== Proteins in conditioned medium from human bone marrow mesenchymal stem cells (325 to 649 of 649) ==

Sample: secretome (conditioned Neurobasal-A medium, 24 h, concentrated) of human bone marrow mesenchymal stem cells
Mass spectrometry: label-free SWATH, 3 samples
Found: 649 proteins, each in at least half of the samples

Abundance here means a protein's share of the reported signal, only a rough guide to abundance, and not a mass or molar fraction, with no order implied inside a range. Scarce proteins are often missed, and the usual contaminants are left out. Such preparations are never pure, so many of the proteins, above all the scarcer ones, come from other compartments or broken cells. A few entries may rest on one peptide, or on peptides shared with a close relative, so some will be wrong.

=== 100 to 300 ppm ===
ACLY ATP-citrate synthase [P53396]; annotated in: cytoplasm and cytosol
ACOT7 Cytosolic acyl coenzyme A thioester hydrolase [O00154]; annotated in: cytoplasm and cytosol
AGRN Agrin [O00468]; annotated in: secreted and extracellular space
AK1 Adenylate kinase isoenzyme 1 [P00568]; annotated in: cytoplasm
ALDH7A1 Alpha-aminoadipic semialdehyde dehydrogenase [P49419]; annotated in: cytoplasm and cytosol
ANXA1 Annexin A1 [P04083]; annotated in: nucleus and cytoplasm
APP Amyloid-beta precursor protein [P05067]; annotated in: cell membrane and membrane
ARPC2 Actin-related protein 2/3 complex subunit 2 [O15144]; annotated in: cytoplasm and cytoskeleton
ARPC5 Actin-related protein 2/3 complex subunit 5 [O15511]; annotated in: cytoplasm and cytoskeleton
ATRN Attractin [O75882]; annotated in: cell membrane and secreted
B4GALT1 Beta-1,4-galactosyltransferase 1 [P15291]; annotated in: Golgi and cell membrane
BTD Biotinidase [P43251]; annotated in: secreted and extracellular space
CAPZB F-actin-capping protein subunit beta [P47756]; annotated in: cytoplasm and cytoskeleton
CCT2 T-complex protein 1 subunit beta [P78371]; annotated in: cytoplasm
CCT7 T-complex protein 1 subunit eta [Q99832]; annotated in: cytoplasm
CD44 CD44 antigen [P16070]; annotated in: cell membrane and cell projection
CHI3L1 Chitinase-3-like protein 1 [P36222]; annotated in: secreted and extracellular space
CIRBP Cold-inducible RNA-binding protein [Q14011]; annotated in: nucleus and nucleoplasm
CNN3 Calponin-3 [Q15417]
COL16A1 Collagen alpha-1(XVI) chain [Q07092]; annotated in: secreted and extracellular space
COL7A1 Collagen alpha-1(VII) chain [Q02388]; annotated in: secreted and extracellular space
CORO1C Coronin-1C [Q9ULV4]; annotated in: cell membrane and cell projection
CXCL1 Growth-regulated alpha protein [P09341]; annotated in: secreted
DPYSL5 Dihydropyrimidinase-related protein 5 [Q9BPU6]; annotated in: cytoplasm
DYNC1H1 Cytoplasmic dynein 1 heavy chain 1 [Q14204]; annotated in: cytoplasm and cytoskeleton
FH Fumarate hydratase, mitochondrial [P07954]; annotated in: mitochondrion and cytoplasm
FLNC Filamin-C [Q14315]; annotated in: cytoplasm and membrane
FUCA2 Plasma alpha-L-fucosidase [Q9BTY2]; annotated in: secreted
GALNT2 Polypeptide N-acetylgalactosaminyltransferase 2 [Q10471]; annotated in: Golgi and secreted
GALNT5 Polypeptide N-acetylgalactosaminyltransferase 5 [Q7Z7M9]; annotated in: Golgi
GREM1 Gremlin-1 [O60565]; annotated in: secreted
GRN Progranulin [P28799]; annotated in: secreted and lysosome
GSS Glutathione synthetase [P48637]
HLA-C HLA class I histocompatibility antigen, C alpha chain [P10321]; annotated in: cell membrane and endoplasmic reticulum
LMNB1 Lamin-B1 [P20700]; annotated in: nucleus
LTA4H Leukotriene A-4 hydrolase [P09960]; annotated in: cytoplasm
MANF Mesencephalic astrocyte-derived neurotrophic factor [P55145]; annotated in: secreted and endoplasmic reticulum
MAP1B Microtubule-associated protein 1B [P46821]; annotated in: cytoplasm and cytoskeleton
MFAP2 Microfibrillar-associated protein 2 [P55001]; annotated in: secreted and extracellular space
MVP Major vault protein [Q14764]; annotated in: cytoplasm and nucleus
NAXE NAD(P)H-hydrate epimerase [Q8NCW5]; annotated in: mitochondrion and secreted
NCAN Neurocan core protein [O14594]; annotated in: secreted
NID2 Nidogen-2 [Q14112]; annotated in: secreted and extracellular space
NME1 Nucleoside diphosphate kinase A [P15531]; annotated in: cytoplasm and nucleus
PA2G4 Proliferation-associated protein 2G4 [Q9UQ80]; annotated in: cytoplasm and nucleus
PAICS Bifunctional phosphoribosylaminoimidazole carboxylase/phosphoribosylaminoimidazole succinocarboxamide synthetase [P22234]
PCBP1 Poly(rC)-binding protein 1 [Q15365]; annotated in: nucleus and cytoplasm
PDLIM7 PDZ and LIM domain protein 7 [Q9NR12]; annotated in: cytoplasm and cytoskeleton
PTGR1 Prostaglandin reductase 1 [Q14914]; annotated in: cytoplasm
PTPA Serine/threonine-protein phosphatase 2A activator [Q15257]; annotated in: cytoplasm and nucleus
RAB2B Ras-related protein Rab-2B [Q8WUD1]; annotated in: cell membrane and endoplasmic reticulum
RAB7A Ras-related protein Rab-7a [P51149]; annotated in: cytoplasmic vesicle and phagosome membrane
RBM8A RNA-binding protein 8A [Q9Y5S9]; annotated in: nucleus and cytoplasm
RBMX RNA-binding motif protein, X chromosome [P38159]; annotated in: nucleus
RCN1 Reticulocalbin-1 [Q15293]; annotated in: endoplasmic reticulum
RNPEP Aminopeptidase B [Q9H4A4]; annotated in: secreted
RPL12 Large ribosomal subunit protein uL11 [P30050]; annotated in: cytoplasm
RPS3A Small ribosomal subunit protein eS1 [P61247]; annotated in: cytoplasm and nucleus
SCRN1 Secernin-1 [Q12765]; annotated in: cytoplasm
SEPTIN11 Septin-11 [Q9NVA2]; annotated in: cytoplasm and cytoskeleton
SEPTIN2 Septin-2 [Q15019]; annotated in: cytoplasm and cytoskeleton
SHMT2 Serine hydroxymethyltransferase, mitochondrial [P34897]; annotated in: mitochondrion and cytoplasm
SNRPD3 Small nuclear ribonucleoprotein Sm D3 [P62318]; annotated in: cytoplasm and cytosol
STMN1 Stathmin [P16949]; annotated in: cytoplasm and cytoskeleton
TFG Protein TFG [Q92734]; annotated in: endoplasmic reticulum
TSN Translin [Q15631]; annotated in: cytoplasm and nucleus
TUBB3 Tubulin beta-3 chain [Q13509]; annotated in: cytoplasm and cytoskeleton
ULBP2 UL16-binding protein 2 [Q9BZM5]; annotated in: cell membrane and endoplasmic reticulum
XRCC6 X-ray repair cross-complementing protein 6 [P12956]; annotated in: nucleus and chromosome

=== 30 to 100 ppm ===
ACAA2 3-ketoacyl-CoA thiolase, mitochondrial [P42765]; annotated in: mitochondrion
ACTR1A Alpha-centractin [P61163]; annotated in: cytoplasm and cytoskeleton
ADAM10 Disintegrin and metalloproteinase domain-containing protein 10 [O14672]; annotated in: cell membrane and Golgi
ANP32B Acidic leucine-rich nuclear phosphoprotein 32 family member B [Q92688]; annotated in: nucleus and cytoplasm
APEH Acylamino-acid-releasing enzyme [P13798]; annotated in: cytoplasm
ARF1 ADP-ribosylation factor 1 [P84077]; annotated in: Golgi and synapse
ARF4 ADP-ribosylation factor 4 [P18085]; annotated in: Golgi and membrane
AXL Tyrosine-protein kinase receptor UFO [P30530]; annotated in: cell membrane
BAX Apoptosis regulator BAX [Q07812]; annotated in: mitochondrion and cytoplasm
BLMH Bleomycin hydrolase [Q13867]; annotated in: cytoplasm and cytoplasmic granule
BLVRA Biliverdin reductase A [P53004]; annotated in: cytoplasm and cytosol
CANX Calnexin [P27824]; annotated in: endoplasmic reticulum and mitochondrion
CAPZA1 F-actin-capping protein subunit alpha-1 [P52907]; annotated in: cytoplasm and cytoskeleton
CASP3 Caspase-3 [P42574]; annotated in: cytoplasm
CCT3 T-complex protein 1 subunit gamma [P49368]; annotated in: cytoplasm
CCT4 T-complex protein 1 subunit delta [P50991]; annotated in: cytoplasm and melanosome
CCT5 T-complex protein 1 subunit epsilon [P48643]; annotated in: cytoplasm and cytoskeleton
CCT6A T-complex protein 1 subunit zeta [P40227]; annotated in: cytoplasm
CD109 CD109 antigen [Q6YHK3]; annotated in: cell membrane
CDC37 Hsp90 co-chaperone Cdc37 [Q16543]; annotated in: cytoplasm
CDC42 Cell division control protein 42 homolog [P60953]; annotated in: cell membrane and cytoplasm
CDK1 Cyclin-dependent kinase 1 [P06493]; annotated in: nucleus and cytoplasm
CFL2 Cofilin-2 [Q9Y281]; annotated in: nucleus and cytoplasm
CHL1 Neural cell adhesion molecule L1-like protein [O00533]; annotated in: cell membrane and secreted
CLIC4 Chloride intracellular channel protein 4 [Q9Y696]; annotated in: cytoplasm and cytoskeleton
COL4A1 Collagen alpha-1(IV) chain [P02462]; annotated in: secreted and extracellular space
CPA4 Carboxypeptidase A4 [Q9UI42]; annotated in: secreted
CRK Adapter molecule crk [P46108]; annotated in: cytoplasm and cell membrane
CSE1L Exportin-2 [P55060]; annotated in: cytoplasm and nucleus
CSPG4 Chondroitin sulfate proteoglycan 4 [Q6UVK1]; annotated in: cell membrane and apical cell membrane
CSRP1 Cysteine and glycine-rich protein 1 [P21291]; annotated in: nucleus
DBI Acyl-CoA-binding protein [P07108]; annotated in: endoplasmic reticulum and Golgi
DBN1 Drebrin [Q16643]; annotated in: cytoplasm and cell projection
DDAH2 Putative hydrolase DDAH2 [O95865]; annotated in: cytoplasm and mitochondrion
DDT D-dopachrome decarboxylase [P30046]; annotated in: cytoplasm
DKK3 Dickkopf-related protein 3 [Q9UBP4]; annotated in: secreted
DPYSL4 Dihydropyrimidinase-related protein 4 [O14531]; annotated in: cytoplasm
DUT Deoxyuridine 5'-triphosphate nucleotidohydrolase, mitochondrial [P33316]; annotated in: nucleus and mitochondrion
ECI1 Enoyl-CoA delta isomerase 1, mitochondrial [P42126]; annotated in: mitochondrion
EEF1B2 Elongation factor 1-beta [P24534]
EFEMP2 EGF-containing fibulin-like extracellular matrix protein 2 [O95967]; annotated in: secreted and extracellular space
EIF6 Eukaryotic translation initiation factor 6 [P56537]; annotated in: cytoplasm and nucleus
ELAVL1 ELAV-like protein 1 [Q15717]; annotated in: cytoplasm and nucleus
ESD S-formylglutathione hydrolase [P10768]; annotated in: cytoplasm and cytoplasmic vesicle
FABP7 Fatty acid-binding protein, brain [O15540]; annotated in: cytoplasm
FAH Fumarylacetoacetase [P16930]
FKBP1A Peptidyl-prolyl cis-trans isomerase FKBP1A [P62942]; annotated in: cytoplasm and cytosol
FKBP3 Peptidyl-prolyl cis-trans isomerase FKBP3 [Q00688]; annotated in: nucleus
FUS RNA-binding protein FUS [P35637]; annotated in: nucleus
GAA Lysosomal alpha-glucosidase [P10253]; annotated in: lysosome
GARS1 Glycine--tRNA ligase [P41250]; annotated in: cytoplasm and cell projection
GGCT Gamma-glutamylcyclotransferase [O75223]
GLO1 Lactoylglutathione lyase [Q04760]
GLRX3 Glutaredoxin-3 [O76003]; annotated in: cytoplasm and cytosol
GNPDA1 Glucosamine-6-phosphate deaminase 1 [P46926]; annotated in: cytoplasm
GOLM1 Golgi membrane protein 1 [Q8NBJ4]; annotated in: Golgi
GSTM2 Glutathione S-transferase Mu 2 [P28161]; annotated in: cytoplasm
H1-2 Histone H1.2 [P16403]; annotated in: nucleus and chromosome
H1-5 Histone H1.5 [P16401]; annotated in: nucleus and chromosome
H2BC14 Histone H2B type 1-M [Q99879]; annotated in: nucleus and chromosome
H2BC21 Histone H2B type 2-E [Q16778]; annotated in: nucleus and chromosome
HARS1 Histidine--tRNA ligase, cytoplasmic [P12081]; annotated in: cytoplasm
HK1 Hexokinase-1 [P19367]; annotated in: mitochondrion and cytoplasm
HNRNPA0 Heterogeneous nuclear ribonucleoprotein A0 [Q13151]; annotated in: nucleus
HNRNPA3 Heterogeneous nuclear ribonucleoprotein A3 [P51991]; annotated in: nucleus
HNRNPAB Heterogeneous nuclear ribonucleoprotein A/B [Q99729]; annotated in: nucleus and cytoplasm
HNRNPF Heterogeneous nuclear ribonucleoprotein F [P52597]; annotated in: nucleus and nucleoplasm
HNRNPH1 Heterogeneous nuclear ribonucleoprotein H [P31943]; annotated in: nucleus and nucleoplasm
HNRNPL Heterogeneous nuclear ribonucleoprotein L [P14866]; annotated in: nucleus and nucleoplasm
HNRNPU Heterogeneous nuclear ribonucleoprotein U [Q00839]; annotated in: nucleus and chromosome
HYOU1 Hypoxia up-regulated protein 1 [Q9Y4L1]; annotated in: endoplasmic reticulum
IDI1 Isopentenyl-diphosphate Delta-isomerase 1 [Q13907]; annotated in: peroxisome
IGFBP2 Insulin-like growth factor-binding protein 2 [P18065]; annotated in: secreted
ILF2 Interleukin enhancer-binding factor 2 [Q12905]; annotated in: nucleus and nucleolus
IMPA1 Inositol monophosphatase 1 [P29218]; annotated in: cytoplasm
ISYNA1 Inositol-3-phosphate synthase 1 [Q9NPH2]; annotated in: cytoplasm
LAMB1 Laminin subunit beta-1 [P07942]; annotated in: secreted and extracellular space
LAMP2 Lysosome-associated membrane glycoprotein 2 [P13473]; annotated in: lysosome and endosome membrane
LOX Protein-lysine 6-oxidase [P28300]; annotated in: secreted and extracellular space
MAN1A1 Mannosyl-oligosaccharide 1,2-alpha-mannosidase IA [P33908]; annotated in: Golgi
MAPK1 Mitogen-activated protein kinase 1 [P28482]; annotated in: cytoplasm and cytoskeleton
MAPRE1 Microtubule-associated protein RP/EB family member 1 [Q15691]; annotated in: cytoplasm and cytoskeleton
MARCKS Myristoylated alanine-rich C-kinase substrate [P29966]; annotated in: cell membrane and cytoplasm
MAT2A S-adenosylmethionine synthase isoform type-2 [P31153]
MCAM Cell surface glycoprotein MUC18 [P43121]; annotated in: membrane
MFAP4 Microfibril-associated glycoprotein 4 [P55083]; annotated in: secreted and extracellular space
MFGE8 Lactadherin [Q08431]; annotated in: membrane and secreted
MIF Macrophage migration inhibitory factor [P14174]; annotated in: secreted and cytoplasm
MMP14 Matrix metalloproteinase-14 [P50281]; annotated in: cell membrane and melanosome
MTHFD1 C-1-tetrahydrofolate synthase, cytoplasmic [P11586]; annotated in: cytoplasm
MVD Diphosphomevalonate decarboxylase [P53602]; annotated in: cytoplasm
NAMPT Nicotinamide phosphoribosyltransferase [P43490]; annotated in: nucleus and cytoplasm
NARS1 Asparagine--tRNA ligase, cytoplasmic [O43776]; annotated in: cytoplasm
NASP Nuclear autoantigenic sperm protein [P49321]; annotated in: cytoplasm and nucleus
NIF3L1 NIF3-like protein 1 [Q9GZT8]; annotated in: cytoplasm and nucleus
NONO Non-POU domain-containing octamer-binding protein [Q15233]; annotated in: nucleus and nucleolus
NUCB1 Nucleobindin-1 [Q02818]; annotated in: Golgi and cytoplasm
NUDC Nuclear migration protein nudC [Q9Y266]; annotated in: cytoplasm and cytoskeleton
OLA1 Obg-like ATPase 1 [Q9NTK5]; annotated in: cytoplasm and nucleus
OTUB1 Ubiquitin thioesterase OTUB1 [Q96FW1]; annotated in: cytoplasm
PAFAH1B1 Platelet-activating factor acetylhydrolase IB subunit beta [P43034]; annotated in: cytoplasm and cytoskeleton
PAFAH1B2 Platelet-activating factor acetylhydrolase IB subunit alpha2 [P68402]; annotated in: cytoplasm
PAFAH1B3 Platelet-activating factor acetylhydrolase IB subunit alpha1 [Q15102]; annotated in: cytoplasm
PEA15 Astrocytic phosphoprotein PEA-15 [Q15121]; annotated in: cytoplasm
PFN2 Profilin-2 [P35080]; annotated in: cytoplasm and cytoskeleton
PGM2 Phosphopentomutase [Q96G03]; annotated in: cytoplasm and cytosol
PHGDH D-3-phosphoglycerate dehydrogenase [O43175]
PLOD2 Procollagen-lysine,2-oxoglutarate 5-dioxygenase 2 [O00469]; annotated in: rough endoplasmic reticulum membrane
PPA1 Inorganic pyrophosphatase [Q15181]; annotated in: cytoplasm
PPP2CA Serine/threonine-protein phosphatase 2A catalytic subunit alpha isoform [P67775]; annotated in: cytoplasm and nucleus
PRMT1 Protein arginine N-methyltransferase 1 [Q99873]; annotated in: nucleus and nucleoplasm
PROCR Endothelial protein C receptor [Q9UNN8]; annotated in: membrane
PSAP Prosaposin [P07602]; annotated in: lysosome and secreted
PSMC3 26S proteasome regulatory subunit 6A [P17980]; annotated in: cytoplasm and nucleus
PSMD1 26S proteasome non-ATPase regulatory subunit 1 [Q99460]
PSMD11 26S proteasome non-ATPase regulatory subunit 11 [O00231]; annotated in: nucleus and cytoplasm
PSMD13 26S proteasome non-ATPase regulatory subunit 13 [Q9UNM6]
PSMD14 26S proteasome non-ATPase regulatory subunit 14 [O00487]
PSME1 Proteasome activator complex subunit 1 [Q06323]
PSME2 Proteasome activator complex subunit 2 [Q9UL46]
PSPC1 Paraspeckle component 1 [Q8WXF1]; annotated in: nucleus and nucleolus
PSPH Phosphoserine phosphatase [P78330]; annotated in: cytoplasm and cytosol
PTBP1 Polypyrimidine tract-binding protein 1 [P26599]; annotated in: nucleus
PXDN Peroxidasin homolog [Q92626]; annotated in: secreted and extracellular space
PYGB Glycogen phosphorylase, brain form [P11216]
RAC1 Ras-related C3 botulinum toxin substrate 1 [P63000]; annotated in: cell membrane and melanosome
RANBP1 Ran-specific GTPase-activating protein [P43487]
RCN2 Reticulocalbin-2 [Q14257]; annotated in: endoplasmic reticulum
REXO2 Oligoribonuclease, mitochondrial [Q9Y3B8]; annotated in: mitochondrion and cytoplasm
RHOA Transforming protein RhoA [P61586]; annotated in: cell membrane and cytoplasm
RPL13AP3 Putative ribosomal protein uL13-like [Q6NVV1]
RPL18 Large ribosomal subunit protein eL18 [Q07020]; annotated in: cytoplasm and cytosol
RPL27 Large ribosomal subunit protein eL27 [P61353]; annotated in: cytoplasm and cytosol
RPL27A Large ribosomal subunit protein uL15 [P46776]; annotated in: cytoplasm
RPL31 Large ribosomal subunit protein eL31 [P62899]; annotated in: cytoplasm
RPL36 Large ribosomal subunit protein eL36 [Q9Y3U8]; annotated in: cytoplasm and cytosol
RPL8 Large ribosomal subunit protein uL2 [P62917]; annotated in: cytoplasm
RPLP1 Large ribosomal subunit protein P1 [P05386]
RPS13 Small ribosomal subunit protein uS15 [P62277]; annotated in: cytoplasm and nucleus
RPS2 Small ribosomal subunit protein uS5 [P15880]; annotated in: cytoplasm and nucleus
RPS25 Small ribosomal subunit protein eS25 [P62851]; annotated in: cytoplasm
RPS8 Small ribosomal subunit protein eS8 [P62241]; annotated in: cytoplasm and membrane
SEC23A Protein transport protein Sec23A [Q15436]; annotated in: cytoplasmic vesicle and copii-coated vesicle membrane
SELENBP1 Methanethiol oxidase [Q13228]; annotated in: nucleus and cytoplasm
SEPTIN7 Septin-7 [Q16181]; annotated in: cytoplasm and chromosome
SEPTIN9 Septin-9 [Q9UHD8]; annotated in: cytoplasm and cytoskeleton
SET Protein SET [Q01105]; annotated in: cytoplasm and cytosol
SF3B3 Splicing factor 3B subunit 3 [Q15393]; annotated in: nucleus
SH3BGRL Adapter SH3BGRL [O75368]; annotated in: cytoplasm and cytosol
SND1 Staphylococcal nuclease domain-containing protein 1 [Q7KZF4]; annotated in: cytoplasm and nucleus
SNRPD1 Small nuclear ribonucleoprotein Sm D1 [P62314]; annotated in: cytoplasm and cytosol
SNRPD2 Small nuclear ribonucleoprotein Sm D2 [P62316]; annotated in: cytoplasm and cytosol
SNX12 Sorting nexin-12 [Q9UMY4]; annotated in: membrane
SPTAN1 Spectrin alpha chain, non-erythrocytic 1 [Q13813]; annotated in: cytoplasm and cytoskeleton
SRP14 Signal recognition particle 14 kDa protein [P37108]; annotated in: cytoplasm
SSC5D Soluble scavenger receptor cysteine-rich domain-containing protein SSC5D [A1L4H1]; annotated in: secreted and cytoplasm
SUMO4 Small ubiquitin-related modifier 4 [Q6EEV6]
SYNCRIP Heterogeneous nuclear ribonucleoprotein Q [O60506]; annotated in: cytoplasm and microsome
TARS1 Threonine--tRNA ligase 1, cytoplasmic [P26639]; annotated in: cytoplasm
TBCB Tubulin-folding cofactor B [Q99426]; annotated in: cytoplasm and cytoskeleton
TCP1 T-complex protein 1 subunit alpha [P17987]; annotated in: cytoplasm and cytosol
TRIM28 Transcription intermediary factor 1-beta [Q13263]; annotated in: nucleus
UBE2I SUMO-conjugating enzyme UBC9 [P63279]; annotated in: nucleus and cytoplasm
UBE2V1 Ubiquitin-conjugating enzyme E2 variant 1 [Q13404]; annotated in: nucleus
UGP2 UTP--glucose-1-phosphate uridylyltransferase [Q16851]; annotated in: cytoplasm
XPO1 Exportin-1 [O14980]; annotated in: cytoplasm and nucleus
XYLT1 Xylosyltransferase 1 [Q86Y38]; annotated in: Golgi and secreted
YBX1 Y-box-binding protein 1 [P67809]; annotated in: cytoplasm and nucleus
YWHAH 14-3-3 protein eta [Q04917]

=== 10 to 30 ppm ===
ACO2 Aconitate hydratase, mitochondrial [Q99798]; annotated in: mitochondrion
ACP1 Low molecular weight phosphotyrosine protein phosphatase [P24666]; annotated in: cytoplasm
ADK Adenosine kinase [P55263]; annotated in: nucleus and cytoplasm
AKR7A2 Aflatoxin B1 aldehyde reductase member 2 [O43488]; annotated in: mitochondrion and Golgi
ARPC3 Actin-related protein 2/3 complex subunit 3 [O15145]; annotated in: cytoplasm and cytoskeleton
BANF1 Barrier-to-autointegration factor [O75531]; annotated in: nucleus and chromosome
BCAN Brevican core protein [Q96GW7]; annotated in: secreted and extracellular space
BDH2 Dehydrogenase/reductase SDR family member 6 [Q9BUT1]; annotated in: cytoplasm
CAND1 Cullin-associated NEDD8-dissociated protein 1 [Q86VP6]; annotated in: cytoplasm and nucleus
CARS1 Cysteine--tRNA ligase, cytoplasmic [P49589]; annotated in: cytoplasm
CBR1 Carbonyl reductase [NADPH] 1 [P16152]; annotated in: cytoplasm
CRIP2 Cysteine-rich protein 2 [P52943]
CRYZ Quinone oxidoreductase [Q08257]; annotated in: cytoplasm
CUTA Protein CutA [O60888]
DDAH1 N(G),N(G)-dimethylarginine dimethylaminohydrolase 1 [O94760]
DPT Dermatopontin [Q07507]; annotated in: secreted and extracellular space
DTYMK Thymidylate kinase [P23919]
EDF1 Endothelial differentiation-related factor 1 [O60869]; annotated in: cytoplasm and nucleus
EIF3G Eukaryotic translation initiation factor 3 subunit G [O75821]; annotated in: cytoplasm and nucleus
ENOPH1 Enolase-phosphatase E1 [Q9UHY7]; annotated in: cytoplasm and nucleus
FAHD1 Oxaloacetate tautomerase FAHD1, mitochondrial [Q6P587]; annotated in: mitochondrion and cytoplasm
G6PD Glucose-6-phosphate 1-dehydrogenase [P11413]; annotated in: cytoplasm and cytosol
GALM Galactose mutarotase [Q96C23]; annotated in: cytoplasm
GART Trifunctional purine biosynthetic protein adenosine-3 [P22102]
GLUL Glutamine synthetase [P15104]; annotated in: cytoplasm and cytosol
HDHD2 Haloacid dehalogenase-like hydrolase domain-containing protein 2 [Q9H0R4]
HNRNPDL Heterogeneous nuclear ribonucleoprotein D-like [O14979]; annotated in: nucleus and cytoplasm
IFT25 Intraflagellar transport protein 25 homolog [Q9Y547]; annotated in: cell projection and cilium
IGF2 Insulin-like growth factor 2 [P01344]; annotated in: secreted
IGFBPL1 Insulin-like growth factor-binding protein-like 1 [Q8WX77]; annotated in: secreted
IPO9 Importin-9 [Q96P70]; annotated in: cytoplasm and nucleus
KHDRBS1 KH domain-containing, RNA-binding, signal transduction-associated protein 1 [Q07666]; annotated in: nucleus and cytoplasm
KYAT3 Kynurenine--oxoglutarate transaminase 3 [Q6YP21]
MACROH2A1 Core histone macro-H2A.1 [O75367]; annotated in: nucleus and chromosome
MAGOHB Protein mago nashi homolog 2 [Q96A72]; annotated in: nucleus
MAP4 Microtubule-associated protein 4 [P27816]; annotated in: cytoplasm and cytoskeleton
MAT2B Methionine adenosyltransferase 2 subunit beta [Q9NZL9]
MCM7 DNA replication licensing factor MCM7 [P33993]; annotated in: nucleus and chromosome
MTPN Myotrophin [P58546]; annotated in: cytoplasm and nucleus
NES Nestin [P48681]
NPC2 NPC intracellular cholesterol transporter 2 [P61916]; annotated in: secreted and endoplasmic reticulum
NUDT21 Cleavage and polyadenylation specificity factor subunit 5 [O43809]; annotated in: nucleus and cytoplasm
PARP1 Poly [ADP-ribose] polymerase 1 [P09874]; annotated in: chromosome and nucleus
PCBD1 Pterin-4-alpha-carbinolamine dehydratase [P61457]; annotated in: cytoplasm and nucleus
PPP1CB Serine/threonine-protein phosphatase PP1-beta catalytic subunit [P62140]; annotated in: cytoplasm and nucleus
PRCP Lysosomal Pro-X carboxypeptidase [P42785]; annotated in: lysosome
PSMB9 Proteasome subunit beta type-9 [P28065]; annotated in: cytoplasm and nucleus
PSMC5 26S proteasome regulatory subunit 8 [P62195]; annotated in: cytoplasm and nucleus
RAD23B UV excision repair protein RAD23 homolog B [P54727]; annotated in: nucleus and cytoplasm
RBM3 RNA-binding protein 3 [P98179]; annotated in: nucleus and cytoplasm
RPL17 Large ribosomal subunit protein uL22 [P18621]; annotated in: cytoplasm
RPL22 Large ribosomal subunit protein eL22 [P35268]; annotated in: cytoplasm
RPL23 Large ribosomal subunit protein uL14 [P62829]; annotated in: cytoplasm
RPL7 Large ribosomal subunit protein uL30 [P18124]; annotated in: cytoplasm
RPL9 Large ribosomal subunit protein uL6 [P32969]; annotated in: cytoplasm
RPS24 Small ribosomal subunit protein eS24 [P62847]; annotated in: cytoplasm and nucleus
RPS26 Small ribosomal subunit protein eS26 [P62854]; annotated in: cytoplasm and cytosol
RPS6 Small ribosomal subunit protein eS6 [P62753]; annotated in: cytoplasm and nucleus
RPS9 Small ribosomal subunit protein uS4 [P46781]; annotated in: cytoplasm and nucleus
SAE1 SUMO-activating enzyme subunit 1 [Q9UBE0]; annotated in: nucleus
SORT1 Sortilin [Q99523]; annotated in: Golgi and endosome membrane
SRP9 Signal recognition particle 9 kDa protein [P49458]; annotated in: cytoplasm
SUB1 Activated RNA polymerase II transcriptional coactivator p15 [P53999]; annotated in: nucleus
TBCA Tubulin-specific chaperone A [O75347]; annotated in: cytoplasm and cytoskeleton
THOP1 Thimet oligopeptidase [P52888]; annotated in: cytoplasm
TUBB2A Tubulin beta-2A chain [Q13885]; annotated in: cytoplasm and cytoskeleton
UBE2D2 Ubiquitin-conjugating enzyme E2 D2 [P62837]
UBE2V2 Ubiquitin-conjugating enzyme E2 variant 2 [Q15819]
USP14 Ubiquitin carboxyl-terminal hydrolase 14 [P54578]; annotated in: cytoplasm and cell membrane

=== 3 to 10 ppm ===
ARL3 ADP-ribosylation factor-like protein 3 [P36405]; annotated in: Golgi and cytoplasm
CBX1 Chromobox protein homolog 1 [P83916]; annotated in: nucleus
COPA Coatomer subunit alpha [P53621]; annotated in: cytoplasm and Golgi
CXCL6 C-X-C motif chemokine 6 [P80162]; annotated in: secreted
DCTN3 Dynactin subunit 3 [O75935]; annotated in: cytoplasm and cytoskeleton
DHX9 ATP-dependent RNA helicase A [Q08211]; annotated in: nucleus and nucleoplasm
FKBP2 Peptidyl-prolyl cis-trans isomerase FKBP2 [P26885]; annotated in: endoplasmic reticulum
GSTT2B Glutathione S-transferase theta-2B [P0CG30]; annotated in: cytoplasm and cytosol
MCM6 DNA replication licensing factor MCM6 [Q14566]; annotated in: nucleus and chromosome
NRCAM Neuronal cell adhesion molecule [Q92823]; annotated in: cell membrane and cell projection
PFAS Phosphoribosylformylglycinamidine synthase [O15067]; annotated in: cytoplasm
PMP2 Myelin P2 protein [P02689]; annotated in: cytoplasm
PSMD8 26S proteasome non-ATPase regulatory subunit 8 [P48556]
RPL35 Large ribosomal subunit protein uL29 [P42766]; annotated in: cytoplasm
SAR1A Small COPII coat GTPase SAR1A [Q9NR31]; annotated in: endoplasmic reticulum and Golgi
SLC1A3 Excitatory amino acid transporter 1 [P43003]; annotated in: cell membrane
SNRPE Small nuclear ribonucleoprotein E [P62304]; annotated in: cytoplasm and cytosol

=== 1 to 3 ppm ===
C4B Complement C4-B [P0C0L5]; annotated in: secreted and synapse